# SF3A1 (Splicing factor 3a subunit 1), Chlorocebus sabaeus

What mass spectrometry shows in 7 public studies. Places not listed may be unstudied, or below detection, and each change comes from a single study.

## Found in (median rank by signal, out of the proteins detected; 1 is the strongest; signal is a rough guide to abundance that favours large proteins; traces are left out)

- Vero E6 cells: no. 380 of 5100 (2 studies, 370 to 380)
- Vero E6 cells (Chlorocebus sabaeus with Severe acute respiratory syndrome coronavirus 2): no. 330 of 2900 (6 studies, 290 to 610)
- COS-7 cells: no. 890 of 7900 (1 study)